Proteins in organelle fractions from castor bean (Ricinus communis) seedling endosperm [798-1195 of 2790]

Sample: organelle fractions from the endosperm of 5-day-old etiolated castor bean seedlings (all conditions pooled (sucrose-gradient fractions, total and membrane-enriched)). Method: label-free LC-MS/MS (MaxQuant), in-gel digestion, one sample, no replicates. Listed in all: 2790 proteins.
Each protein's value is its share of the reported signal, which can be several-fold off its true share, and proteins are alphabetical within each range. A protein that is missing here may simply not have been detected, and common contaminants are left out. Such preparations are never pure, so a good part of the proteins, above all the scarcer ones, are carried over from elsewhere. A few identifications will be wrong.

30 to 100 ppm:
Cytochrome c biogenesis FN (ccmFn) [E9P297]; Ubiquinone biosynthesis monooxygenase COQ6, mitochondrial (COQ6) [B9RWL0]; O-acyltransferase (DGAT) [Q67C39]; beta-ketoacyl-[acyl-carrier-protein] synthase I (KASI) [Q41135]; Long-chain-fatty-acid--CoA ligase (LACS4) [B3TZ27]; NADH-ubiquinone oxidoreductase chain 4 (nad4) [E9P2A4]; Adenylosuccinate synthetase 2, chloroplastic (PURA2) [B9SL58]; Purple acid phosphatase (RCOM_0003560) [B9SXP6]; 30S ribosomal protein S15, chloroplastic (RCOM_0010710) [B9SWS4]; Monodehydroascorbate reductase, putative (RCOM_0014310) [B9T6Y3]; Aquaporin PIP2.1, putative (RCOM_0026890) [B9T3D7]; Beta-(1,2)-xylosyltransferase, putative (RCOM_0046280) [B9SSR0]; Atpase n2b, putative (RCOM_0048410) [B9T5B2]; aspartate-semialdehyde dehydrogenase (RCOM_0053530) [B9T4M3]; Protein RETICULATA-RELATED 1, chloroplastic (RCOM_0065550) [B9SZJ5]; Defective in exine formation protein (RCOM_0085050) [B9SPE1]; Enoyl-ACP reductase (EAR) (RCOM_0097860) [B9T5D7]; Uncharacterized protein (RCOM_0103630) [B9T4N4]; WAT1-related protein (RCOM_0120130) [B9T7W2]; NADH dehydrogenase [ubiquinone] 1 alpha subcomplex subunit 1 (RCOM_0126310) [B9T0P0]; ATP binding protein (RCOM_0126320) [B9T0P1].
Excitatory amino acid transporter (RCOM_0127730) [B9SVV0]; Hexosyltransferase (RCOM_0138290) [B9SJI8]; 4-hydroxy-3-methylbut-2-en-1-yl diphosphate synthase, putative (RCOM_0154370) [B9SWB7]; Beta-galactosidase (RCOM_0155170) [B9SWC7]; Alcohol dehydrogenase, putative (RCOM_0164590) [B9T7Z6]; Steroid 5-alpha reductase C-terminal domain-containing protein (RCOM_0171070) [B9T2M4]; 28S ribosomal protein S29, mitochondrial (RCOM_0172960) [B9T6D9]; CSC1-like protein At4g02900 (RCOM_0176470) [B9T4A8]; Pentatricopeptide repeat-containing protein, putative (RCOM_0182650) [B9SA19]; 2S seed storage albumin protein (RCOM_0184110) [P01089]; Thioredoxin domain-containing protein, putative (RCOM_0185010) [B9SA45]; Electron transfer flavoprotein subunit alpha (RCOM_0185020) [B9SA46]; Selenoprotein T, putative (RCOM_0186960) [B9T1J6]; Multidrug resistance protein 1, 2, putative (RCOM_0190240) [B9T158]; Pentatricopeptide repeat-containing protein, putative (RCOM_0200480) [B9T729]; Late embryogenesis abundant protein Lea14-A, putative (RCOM_0211380) [B9T526]; Annexin, putative (RCOM_0212720) [B9SZ35]; Methyltransferase FkbM domain-containing protein (RCOM_0223690) [B9SES1]; thioredoxin-dependent peroxiredoxin (RCOM_0225410) [B9SVY3]; Endoplasmic oxidoreductin-1, putative (RCOM_0229980) [B9T812]; Uncharacterized protein (RCOM_0249780) [B9T7S3].
UDP-N-acetylglucosamine--dolichyl-phosphate N-acetylglucosaminephosphotransferase (RCOM_0255510) [B9SVT0]; Lipid binding protein, putative (RCOM_0266100) [B9SWA9]; Trichome birefringence-like N-terminal domain-containing protein (RCOM_0277570) [B9T8G7]; Calcium load-activated calcium channel (RCOM_0279040) [B9SWJ7]; Potassium transporter (RCOM_0285890) [B9T7V7]; Heat-shock protein, putative (RCOM_0297680) [B9SMA2]; DAG protein, chloroplast (RCOM_0320940) [B9SXF2]; Uncharacterized protein (RCOM_0333480) [B9T6E7]; Cytochrome-c oxidase, putative (RCOM_0338910) [B9T167]; Receptor protein kinase CLAVATA1, putative (RCOM_0339270) [B9T173]; 14-3-3 protein, putative (RCOM_0341430) [B9SBK7]; Histone H2B (RCOM_0350180) [B9T301]; Dihydrolipoamide acetyltransferase component of pyruvate dehydrogenase complex (RCOM_0352880) [B9ST02]; GDT1 family protein (RCOM_0353750) [B9ST29]; Histone H2A (RCOM_0390180) [B9T4D3]; T-complex protein 1 subunit eta (RCOM_0395630) [B9SS36]; Xylem serine proteinase 1, putative (RCOM_0396690) [B9T4J8]; Malate dehydrogenase, putative (RCOM_0400230) [B9T5E3]; Magnesium and cobalt efflux protein corC, putative (RCOM_0423930) [B9T467]; CHCH domain-containing protein (RCOM_0449290) [B9T3D9]; Electron transfer flavoprotein-ubiquinone oxidoreductase (RCOM_0454620) [B9SU11].
Uncharacterized protein (RCOM_0466810) [B9SPY6]; Tricarboxylate transport protein, putative (RCOM_0489770) [B9SWY9]; Electron transfer flavoprotein subunit beta (RCOM_0491720) [B9STH5]; Chloride channel protein (RCOM_0497360) [B9SPD9]; Rho termination factor N-terminal domain-containing protein (RCOM_0499370) [B9T1B2]; Glutamate synthase, putative (RCOM_0502090) [B9SLP5]; Phenylalanyl-tRNA synthetase (RCOM_0511140) [B9SSI2]; Ubiquinol-cytochrome c reductase complex 8.0 kDa protein, putative (RCOM_0516970) [B9SRX5]; Glycine-rich RNA-binding protein, putative (RCOM_0523760) [B9S9Z2]; Alpha-1,4 glucan phosphorylase (RCOM_0524530) [B9SJB6]; Signal recognition particle receptor subunit beta (RCOM_0529240) [B9SHC8]; GPI inositol-deacylase (RCOM_0530670) [B9SLQ7]; ATP synthase mitochondrial F1 complex assembly factor 2, mitochondrial, putative (RCOM_0530930) [B9SLS3]; D-lactate dehydrognease 2, putative (RCOM_0533320) [B9S687]; 60S ribosomal protein L31, putative (RCOM_0534300) [B9S6A5]; FAS1 domain-containing protein (RCOM_0549630) [B9T215]; phosphoenolpyruvate carboxylase (RCOM_0551460) [B9SWL2]; Cation efflux protein/ zinc transporter, putative (RCOM_0555280) [B9S3T7]; Bidirectional sugar transporter SWEET (RCOM_0555720) [B9S3W0]; Short chain alcohol dehydrogenase, putative (RCOM_0556780) [B9S3X6]; Mitochondrial Rho GTPase (RCOM_0558500) [B9S433].
Amino acid transporter, putative (RCOM_0571710) [B9SU93]; NADH dehydrogenase [ubiquinone] iron-sulfur protein 4, mitochondrial (RCOM_0580980) [B9SH11]; Exostosin-2, putative (RCOM_0592150) [B9SLJ9]; Endoplasmic reticulum transmembrane protein (RCOM_0597570) [B9SJ13]; Calcium ion binding protein, putative (RCOM_0597600) [B9SJ16]; Cleavage and polyadenylation specificity factor, putative (RCOM_0598050) [B9SJ31]; Peptidyl-prolyl cis-trans isomerase (RCOM_0608620) [B9S7J2]; Peroxisome biogenesis protein 12 (RCOM_0609720) [B9S7M1]; Potassium transporter (RCOM_0618610) [B9SS75]; DUF642 domain-containing protein (RCOM_0632910) [B9S121]; alpha-1,2-Mannosidase (RCOM_0632950) [B9S125]; LIMR family protein (RCOM_0643760) [B9SQ26]; 60S ribosomal protein L6 (RCOM_0647900) [B9SFN3]; ATP-dependent RNA helicase (RCOM_0654950) [B9S5V7]; Nucleoside diphosphate kinase (RCOM_0658170) [B9SKK5]; Brg-1 associated factor, putative (RCOM_0669570) [B9S3I9]; Pentatricopeptide repeat-containing protein (RCOM_0680190) [B9RT05]; isoleucine--tRNA ligase (RCOM_0681070) [B9RT52]; 60S ribosomal protein L22, putative (RCOM_0681450) [B9RT70]; Dihydrolipoamide acetyltransferase component of pyruvate dehydrogenase complex (RCOM_0681970) [B9RT82]; FLU, putative (RCOM_0684950) [B9ST79].
Superoxide dismutase (RCOM_0689640) [B9S4D6]; Acetyl-CoA acetyltransferase, mitochondrial, putative (RCOM_0690990) [B9T1T5]; UBA domain-containing protein (RCOM_0692460) [B9S843]; DNA gyrase subunit B (RCOM_0692980) [B9S845]; UDP-galactose transporter, putative (RCOM_0697490) [B9S297]; Nitrate transporter, putative (RCOM_0698790) [B9S2D6]; Leucine rich repeat-containing protein, putative (RCOM_0699930) [B9S2J9]; SLH domain-containing protein (RCOM_0704650) [B9SEH4]; Ferredoxin-like protein (RCOM_0707330) [B9RQX0]; Zinc finger protein, putative (RCOM_0708810) [B9RR37]; Groes chaperonin, putative (RCOM_0710470) [B9RR63]; Copper transport protein (RCOM_0711470) [B9RR93]; Importin-alpha re-exporter, putative (RCOM_0716980) [B9SBF8]; ATP-dependent RNA helicase (RCOM_0719160) [B9SBJ5]; DNA gyrase subunit A, chloroplast/mitochondrial, putative (RCOM_0720220) [B9SK05]; DNA gyrase subunit A, chloroplast/mitochondrial, putative (RCOM_0720330) [B9SK06]; RING-type E3 ubiquitin transferase (RCOM_0722260) [B9SUD5]; Cysteine synthase (RCOM_0723350) [B9SFU8]; Ribosomal protein S24/S35 mitochondrial conserved domain-containing protein (RCOM_0724570) [B9SFX0]; Importin beta-1, putative (RCOM_0736490) [B9SJT7]; Elongation factor 1 gamma, putative (RCOM_0758170) [B9SKB3].
CASTOR/POLLUX/SYM8 ion channel conserved domain-containing protein (RCOM_0759760) [B9SKE2]; Storage protein (RCOM_0793910) [B9SVM0]; O-fucosyltransferase family protein (RCOM_0794110) [B9SVM9]; Hydrogen-transporting ATP synthase, rotational mechanism, putative (RCOM_0798110) [B9RRU2]; Na+/H+ antiporter (RCOM_0811580) [B9RYA4]; Ribosomal protein S9, putative (RCOM_0812680) [B9RYF4]; Pentatricopeptide repeat-containing protein, putative (RCOM_0813650) [B9RYJ0]; Mitochondrial ribosomal protein S11, putative (RCOM_0813870) [B9RY19]; Zinc metalloprotease, putative (RCOM_0813990) [B9RY21]; Dolichyldiphosphatase, putative (RCOM_0819420) [B9SGQ3]; Uncharacterized protein (RCOM_0820250) [B9SGU6]; 40S ribosomal protein S6, putative (RCOM_0822430) [B9SIL2]; Cytochrome P450, putative (RCOM_0841220) [B9SRM8]; Cytochrome P450, putative (RCOM_0841690) [B9SRN5]; Groes chaperonin, putative (RCOM_0843750) [B9SJ60]; E1 ubiquitin-activating enzyme (RCOM_0847580) [B9SKZ1]; Light-inducible protein atls1, putative (RCOM_0848460) [B9SL17]; Methyltransf_11 domain-containing protein (RCOM_0849370) [B9SL28]; Multidrug resistance protein 1, 2, putative (RCOM_0852810) [B9RUH8]; BRASSINOSTEROID INSENSITIVE 1-associated receptor kinase 1, putative (RCOM_0853180) [B9RUI5]; Protein arginine methyltransferase NDUFAF7 (RCOM_0854630) [B9RUL9].
60S ribosomal protein L30, putative (RCOM_0855600) [B9RUQ4]; 60S ribosomal protein L37a, putative (RCOM_0855780) [B9RUR2]; Catalytic, putative (RCOM_0861180) [B9SA61]; Acetylornithine deacetylase, putative (RCOM_0864770) [B9S1F8]; Reticulon3-A3, putative (RCOM_0867590) [B9S1R9]; ATP-dependent clp protease ATP-binding subunit clpx, putative (RCOM_0868210) [B9S1U1]; Adipocyte plasma membrane-associated protein, putative (RCOM_0873100) [B9S6S6]; Phosphoserine aminotransferase (RCOM_0873680) [B9S6T4]; Suppressor of actin, putative (RCOM_0873950) [B9S6U1]; 4-hydroxy-tetrahydrodipicolinate synthase (RCOM_0873980) [B9S6U4]; 6-phosphogluconate dehydrogenase, decarboxylating (RCOM_0876630) [B9SXT4]; Lung seven transmembrane receptor, putative (RCOM_0879910) [B9SG95]; RING-type E3 ubiquitin transferase (RCOM_0896750) [B9RUY0]; Sulfate transporter, putative (RCOM_0896860) [B9RUY1]; Cytochrome C oxidase, putative (RCOM_0897910) [B9RV06]; 26S protease regulatory subunit, putative (RCOM_0903260) [B9RXE9]; 50S ribosomal protein L4, putative (RCOM_0903300) [B9RXF3]; Calcium permeable stress-gated cation channel 1 (RCOM_0903600) [B9RXG3]; 30S ribosomal protein S19, putative (RCOM_0903830) [B9RXI6]; Protein DETOXIFICATION (RCOM_0904910) [B9RXM3]; Pentatricopeptide repeat-containing protein, putative (RCOM_0906750) [B9RXW5].
Chloroplast inner envelope protein, putative (RCOM_0910770) [B9RTI4]; Coated vesicle membrane protein, putative (RCOM_0911000) [B9RTJ5]; 5-nucleotidase surE, putative (RCOM_0912250) [B9RTS9]; 3-dehydrosphinganine reductase (RCOM_0913540) [B9RTW7]; ER membrane protein complex subunit 4 (RCOM_0920530) [B9RNT0]; 3-hydroxyisobutyryl-CoA hydrolase (RCOM_0920900) [B9RNV7]; Aspartate aminotransferase (RCOM_0922300) [B9RNY6]; ER membrane protein complex subunit 7 beta-sandwich domain-containing protein (RCOM_0923260) [B9RP12]; Uncharacterized protein (RCOM_0924570) [B9RP71]; Heat shock protein binding protein, putative (RCOM_0925750) [B9RP99]; Palmitoyltransferase TIP1, putative (RCOM_0934550) [B9T246]; Glycosyltransferase (RCOM_0937550) [B9RZB7]; Protein RETICULATA-RELATED 4, chloroplastic-like (RCOM_0963530) [B9RVJ6]; Methyltransferase (RCOM_0965030) [B9RVM5]; 9-cis-epoxycarotenoid dioxygenase, putative (RCOM_0968760) [B9RVQ5]; Endoplasmic reticulum-Golgi intermediate compartment protein, putative (RCOM_0971820) [B9S9C2]; Expressed protein, putative (RCOM_0978060) [B9S5K9]; Coatomer subunit beta (RCOM_0980380) [B9SQC0]; Glutathione reductase (RCOM_0992190) [B9S4S9]; Cytochrome P450, putative (RCOM_0992970) [B9S4U7]; S-(hydroxymethyl)glutathione dehydrogenase (RCOM_0996200) [B9T5W1].
Heat shock protein, putative (RCOM_0996770) [B9T228]; Dihydrolipoamide dehydrogenase, putative (RCOM_0999900) [B9RZN2]; Galactokinase, putative (RCOM_1001220) [B9RZT4]; Cas1p 10 TM acyl transferase domain-containing protein (RCOM_1001540) [B9RZU6]; 50S ribosomal protein L3, putative (RCOM_1003760) [B9S007]; Late embryogenesis abundant, putative (RCOM_1003790) [B9S010]; Uncharacterized protein (RCOM_1012240) [B9S942]; Catalytic, putative (RCOM_1015010) [B9S9A5]; Transferase, putative (RCOM_1015940) [B9STK6]; Glutathione reductase (RCOM_1020350) [B9RWJ9]; dihydroxy-acid dehydratase (RCOM_1020720) [B9RWL5]; Transmembrane emp24 domain-containing protein 10, putative (RCOM_1031910) [B9RJ70]; LysM domain GPI-anchored protein 1, putative (RCOM_1032080) [B9RJ77]; Hexosyltransferase (RCOM_1033040) [B9RJC3]; Protein brittle-1, chloroplast, putative (RCOM_1035190) [B9RJJ9]; Transmembrane protein 135 N-terminal domain-containing protein (RCOM_1035200) [B9RJK0]; Chaperone protein DNAj, putative (RCOM_1038380) [B9RJS6]; aspartate--tRNA ligase (RCOM_1043210) [B9SBT1]; SUN domain-containing protein (RCOM_1044140) [B9SBU4]; Mitochondrial-processing peptidase subunit beta, mitochondrial, putative (RCOM_1048240) [B9RKC8]; Phosphotransferase (RCOM_1049540) [B9RKH7].
Glutaredoxin-dependent peroxiredoxin (RCOM_1052060) [B9RKM9]; ATP-binding cassette transporter, putative (RCOM_1053740) [B9RJZ7]; Vacuolar ATP synthase proteolipid subunit, putative (RCOM_1053790) [B9RK01]; Kinase, putative (RCOM_1058620) [B9SRU2]; Heat-shock protein, putative (RCOM_1061160) [B9SSG1]; NADH:ubiquinone reductase (non-electrogenic) (RCOM_1062920) [B9S604]; Glycosylphosphatidylinositol anchor attachment 1 protein (RCOM_1064480) [B9S648]; Aspartic proteinase Asp1, putative (RCOM_1077820) [B9RM62]; polyribonucleotide nucleotidyltransferase (RCOM_1095710) [B9SFA0]; Calcium-transporting ATPase (RCOM_1099410) [B9T1L0]; Glutamate dehydrogenase (RCOM_1121650) [B9SHF8]; Mitochondria associated granulocyte macrophage csf signaling molecule, putative (RCOM_1144400) [B9T034]; Glycosyltransferases (RCOM_1152890) [B9SFZ2]; Uncharacterized protein (RCOM_1157080) [B9SV41]; Mitochondrial acidic protein MAM33, mitochondrial, putative (RCOM_1157670) [B9SV49]; 26S proteasome non-ATPase regulatory subunit 2 homolog (RCOM_1172830) [B9RVT9]; 1,3-beta-glucan synthase (RCOM_1174510) [B9RVZ6]; ABC-type xenobiotic transporter (RCOM_1177870) [B9SAP4]; UDP-glucuronate decarboxylase (RCOM_1178300) [B9SAR7]; Uncharacterized protein (RCOM_1196300) [B9SQ85]; Inorganic phosphate transporter, putative (RCOM_1214240) [B9SF53].
Mitochondrial import receptor subunit tom22 (RCOM_1217420) [B9SQT6]; Carboxymethylenebutenolidase, putative (RCOM_1226380) [B9SFS0]; Alanine-glyoxylate aminotransferase, putative (RCOM_1230590) [B9SZ94]; Oil body-associated protein 2B (RCOM_1252880) [B9S8G5]; Multidrug resistance protein 1, 2, putative (RCOM_1278210) [B9SNT8]; Catalytic, putative (RCOM_1280750) [B9SCS2]; 60S ribosomal protein L10a, putative (RCOM_1281590) [B9SCT6]; Mitochondrial fission protein ELM1 (RCOM_1282020) [B9SCW9]; Endoglucanase (RCOM_1299900) [B9S075]; 40S ribosomal protein S27 (RCOM_1300070) [B9RG16]; Oil body-associated protein 1A (RCOM_1306480) [B9RY06]; Molybdate-anion transporter (RCOM_1313090) [B9RYS6]; 60S ribosomal protein L9, putative (RCOM_1315040) [B9RYZ1]; Uncharacterized protein (RCOM_1315060) [B9RYZ3]; Transmembrane protein 120 homolog (RCOM_1315110) [B9RYZ8]; Secretory carrier-associated membrane protein (RCOM_1316950) [B9RZ32]; Phosphoribulokinase (RCOM_1316960) [B9RZ33]; Cationic amino acid transporter, putative (RCOM_1321230) [B9SI71]; ethanolamine-phosphate cytidylyltransferase (RCOM_1323420) [B9S1W1]; Hexosyltransferase (RCOM_1323560) [B9S1W5]; Cellulose synthase A catalytic subunit 3 (RCOM_1325350) [B9S213].
Uncharacterized protein (RCOM_1327960) [B9S263]; AMP dependent ligase, putative (RCOM_1328840) [B9S6X4]; Translocase of chloroplast (RCOM_1341630) [B9RMZ2]; ADP-ribosylation factor (RCOM_1345500) [B9RN88]; Dipeptidyl-peptidase, putative (RCOM_1347160) [B9RNE4]; Pectinesterase (RCOM_1352210) [B9S0A6]; Agglutinin domain-containing protein (RCOM_1357400) [B9S0N4]; ATP-dependent Clp protease proteolytic subunit (RCOM_1375740) [B9SCP9]; Malate dehydrogenase (RCOM_1381350) [B9S7S1]; T-complex protein 1 subunit delta (RCOM_1397250) [B9S339]; Tetraspanin-3 (RCOM_1398810) [B9SK16]; carbamoyl-phosphate synthase (glutamine-hydrolyzing) (RCOM_1398950) [B9SK20]; Mitochondrial carrier protein, putative (RCOM_1402800) [B9RRI4]; Carboxypeptidase (RCOM_1406210) [B9SQY4]; ALA-interacting subunit (RCOM_1426850) [B9RRQ2]; 40S ribosomal protein S24 (RCOM_1428520) [B9RES8]; Cysteine synthase (RCOM_1428580) [B9RET4]; Pentatricopeptide repeat-containing protein, putative (RCOM_1430310) [B9RF13]; HIG1 domain-containing protein (RCOM_1433560) [B9RFC3]; Importin subunit alpha (RCOM_1434500) [B9RFG6]; Cytochrome oxidase biogenesis protein, putative (RCOM_1437450) [B9RFU8].
NADH dehydrogenase, putative (RCOM_1438980) [B9RG41]; ADP,ATP carrier protein, putative (RCOM_1444180) [B9RGV3]; Alpha-mannosidase (RCOM_1445260) [B9RGY1]; serine C-palmitoyltransferase (RCOM_1445700) [B9RH05]; Cysteine protease, putative (RCOM_1449120) [B9RHA4]; Coatomer subunit alpha (RCOM_1449180) [B9RHB0]; Annexin (RCOM_1453010) [B9RGC8]; N-acetyltransferase, putative (RCOM_1453850) [B9RGG2]; Reticulocalbin-2, putative (RCOM_1454090) [B9RGH6]; DUF6817 domain-containing protein (RCOM_1454180) [B9RGI5]; Uncharacterized protein (RCOM_1454270) [B9RGJ4]; Ribosomal protein L17, putative (RCOM_1460430) [B9RU17]; Mitochondrial respiratory chain complexes assembly protein AFG3, putative (RCOM_1460700) [B9RU24]; Hexosyltransferase (RCOM_1468040) [B9RLK0]; Mitochondrial carrier protein, putative (RCOM_1469850) [B9RLN9]; ribulose-phosphate 3-epimerase (RCOM_1471280) [B9RLW1]; Cell division protein ftsH, putative (RCOM_1491270) [B9RQG8]; Uncharacterized protein (RCOM_1492630) [B9RQI3]; RING-type E3 ubiquitin transferase (cysteine targeting) (RCOM_1492770) [B9RQI5]; Protein disulfide isomerase, putative (RCOM_1493980) [B9RQL5]; AMP dependent CoA ligase, putative (RCOM_1495910) [B9R9A8].
Embryo-specific protein ATS3B (RCOM_1498600) [B9R9L6]; phosphopyruvate hydratase (RCOM_1499100) [B9R9N6]; Glutamyl-tRNA(Gln) amidotransferase subunit A, putative (RCOM_1503030) [B9RA38]; Ribonuclease (RCOM_1503040) [B9RA39]; Succinate/fumarate mitochondrial transporter, putative (RCOM_1503150) [B9RA47]; Stress up-regulated Nod 19 protein (RCOM_1503170) [B9RA49]; Sec61 gamma subunit, putative (RCOM_1505970) [B9RAE8]; Cytochrome P450, putative (RCOM_1508250) [B9RAS3]; 60S ribosomal protein L27a, putative (RCOM_1508910) [B9RAV8]; HIG1 domain-containing protein (RCOM_1511850) [B9RB61]; Purine permease, putative (RCOM_1511950) [B9RB71]; Brg-1 associated factor, putative (RCOM_1515600) [B9SDA4]; Cytochrome P450, putative (RCOM_1517780) [B9SDH1]; 40S ribosomal protein S19, putative (RCOM_1570510) [B9S5F0]; 7-dehydrocholesterol reductase, putative (RCOM_1573850) [B9RHV1]; Ubiquitin-specific protease family C19-related protein (RCOM_1574020) [B9RHV8]; Phosphoglycerate kinase (RCOM_1574580) [B9RHY4]; Alpha-L-arabinofuranosidase B arabinose-binding domain-containing protein (RCOM_1577290) [B9RI94]; Cytochrome c-type biogenesis protein CcmE (RCOM_1577350) [B9RIA0]; Translocation protein SEC62 (RCOM_1578040) [B9RIC9]; NADH dehydrogenase, putative (RCOM_1581930) [B9RIR5].
Ribosomal protein S9, putative (RCOM_1582880) [B9RIU9]; 60S ribosomal protein L36 (RCOM_1583390) [B9RIX0]; tripeptidyl-peptidase II (RCOM_1583430) [B9RIX4]; Sucrose transport protein, putative (RCOM_1584370) [B9R6R2]; Calcium-transporting ATPase (RCOM_1586900) [B9R6Y5]; Aspartic proteinase nepenthesin-1, putative (RCOM_1588220) [B9R734]; Cytochrome P450, putative (RCOM_1588370) [B9R738]; Apple domain-containing protein (RCOM_1591230) [B9R7F2]; Transmembrane protein 147 (RCOM_1592630) [B9R7K2]; Methyltransferase (RCOM_1594220) [B9R7U0]; Sugar transporter, putative (RCOM_1594440) [B9R7V2]; Glycosyltransferase, putative (RCOM_1595730) [B9R7Z9]; Cysteine protease, putative (RCOM_1596000) [B9R816]; Calcium lipid binding protein, putative (RCOM_1598440) [B9R8B6]; Uncharacterized protein (RCOM_1600160) [B9R8I8]; AMP dependent CoA ligase, putative (RCOM_1600450) [B9R8J7]; NADH dehydrogenase [ubiquinone] 1 beta subcomplex subunit 2 (RCOM_1600460) [B9R8J8]; Cell division protease ftsH, putative (RCOM_1600540) [B9R8K6]; AMP dependent ligase, putative (RCOM_1600940) [B9R8M5]; Hydroxysteroid dehydrogenase, putative (RCOM_1602030) [B9R8T2]; glycine--tRNA ligase (RCOM_1607610) [B9RCZ0].
Nonspecific lipid-transfer protein A, putative (RCOM_1608550) [B9RD04]; UDP-glucuronate 5-epimerase, putative (RCOM_1611590) [B9RDA4]; Calcium lipid binding protein, putative (RCOM_1612600) [B9RDG1]; Peroxisomal membrane protein PEX16 (RCOM_1613360) [B9RDI7]; Transmembrane protein (RCOM_1614510) [B9RDM9]; Acyl-CoA thioesterase, putative (RCOM_1615160) [B9RDR2]; Mechanosensitive ion channel MscS domain-containing protein (RCOM_1616270) [B9RDW2]; Bmru protein, putative (RCOM_1616380) [B9RDX3]; Reticulon-like protein (RCOM_1616970) [B9RDZ1]; Glycosyltransferase (RCOM_1617170) [B9RE00]; Cmp-2-keto-3-deoctulosonate (Cmp-kdo) cytidyltransferase, putative (RCOM_1632840) [B9RU62]; Ribose-phosphate pyrophosphokinase, putative (RCOM_1643070) [B9T1G2]; Biotin carboxylase (RCOM_1657380) [B9S1E2]; Protein ROOT HAIR DEFECTIVE 3 homolog (RCOM_1662660) [B9RQ05]; F3H9.11 protein (RCOM_1674860) [B9RBD6]; NADH dehydrogenase (Ubiquinone) complex I, assembly factor 6 (RCOM_1679680) [B9RBP4]; UDP-glucuronate 5-epimerase, putative (RCOM_1679980) [B9RBR4]; Cytochrome P450, putative (RCOM_1682160) [B9RBW9]; UDP-glucose 4-epimerase, putative (RCOM_1685710) [B9RC62]; Glutathione-s-transferase theta, gst, putative (RCOM_1686440) [B9RCA3]; Receptor protein kinase, putative (RCOM_1686710) [B9RCB9].
Endoglucanase (RCOM_1689110) [B9RCH9]; Cytochrome oxidase biogenesis protein, putative (RCOM_1692000) [B9RCS4]; Dynamin, putative (RCOM_1692160) [B9RCT9]; Calcium-transporting ATPase (RCOM_1707830) [B9RWZ4]; 60S ribosomal protein L13a, putative (RCOM_1720260) [B9S526]; 3-ketoacyl-CoA thiolase B, putative (RCOM_1721350) [B9S554]; 14-3-3 protein, putative (RCOM_1727270) [B9RSM7]; 60S ribosomal protein L10, mitochondrial, putative (RCOM_1731780) [B9S876]; Zinc binding dehydrogenase, putative (RCOM_1742210) [B9RX93]; Mitochondrial import inner membrane translocase subunit TIM22 (RCOM_1743740) [B9RXB7]; Protein translocase, putative (RCOM_1750010) [B9T3B8]; Guanosine nucleotide diphosphate dissociation inhibitor (RCOM_1750690) [B9RIY3]; Triosephosphate isomerase, putative (RCOM_1870730) [B9TBD2]; aldehyde dehydrogenase (NAD(+)) (RCOM_1883250) [B9TE04]; Uncharacterized protein (RCOM_1883870) [B9THN2]; Acetyl-CoA acetyltransferase, mitochondrial, putative (RCOM_1926900) [B9TF55]; Armadillo-like repeats domain-containing protein (RCOM_1973670) [B9TAC0]; Pentatricopeptide repeat-containing protein (RCOM_2038060) [B9TBS3]; Cobalt-zinc-cadmium resistance protein czcB, putative (RCOM_2052650) [B9TCE2]; Cytochrome c-type biogenesis protein CcmF C-terminal domain-containing protein (RCOM_2108170) [B9T9M2]; Heat shock protein, putative (RCOM_2153580) [B9TA46].
Ribosome-inactivating protein (RCOM_2160860) [B9T1S2]; Ribosomal protein S4 (rps4) [E9P2C0]; Succinate dehydrogenase subunit 3 (sdh3) [E9P299]; Succinate dehydrogenase subunit 4 (sdh4) [E9P2B1]; Thiamine thiazole synthase, chloroplastic (THI1) [B9SA39].

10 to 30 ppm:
Cellulose synthase, putative (RCOM_0522740) [B9S9W0]; Uncharacterized protein (RCOM_0533190) [B9S684]; Phospholipid-transporting ATPase (RCOM_0699240) [B9S2G0]; Cytochrome P450, putative (RCOM_0787730) [B9SYN4]; Uncharacterized protein (RCOM_0899170) [B9RV51]; Uncharacterized protein (RCOM_0935960) [B9RZ72]; Protein CCC1, putative (RCOM_1148480) [B9SNF5]; Diaminopimelate decarboxylase, putative (RCOM_1448090) [B9RH82]; UDP-arabinopyranose mutase (RCOM_1468610) [B9RLK7]; Alpha-2,8-sialyltransferase 8b, putative (RCOM_1504540) [B9RA86]; Heat shock protein, putative (RCOM_1582180) [B9RIT0]; Single-stranded DNA-binding protein, mitochondrial, putative (RCOM_1618400) [B9RE51]; Initiation factor 5a, putative (RCOM_1622080) [B9RCY4]; Flavin-containing monooxygenase (RCOM_1628100) [B9SMR2]; GPI-anchor transamidase, putative (RCOM_1719360) [B9S506].